## Solanum lycopersicum atpB – ATP synthase subunit beta, chloroplastic [Q2MI93]

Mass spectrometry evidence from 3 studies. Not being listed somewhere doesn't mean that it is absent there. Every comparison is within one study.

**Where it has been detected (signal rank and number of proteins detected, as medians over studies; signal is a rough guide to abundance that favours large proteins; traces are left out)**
leaf: no. 2 of 2100 (1 study)
stamen: no. 29 of 2100 (1 study)

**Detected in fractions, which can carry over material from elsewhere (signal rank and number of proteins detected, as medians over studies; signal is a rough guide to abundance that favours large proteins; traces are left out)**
phloem exudate: no. 85 of 1900 (1 study)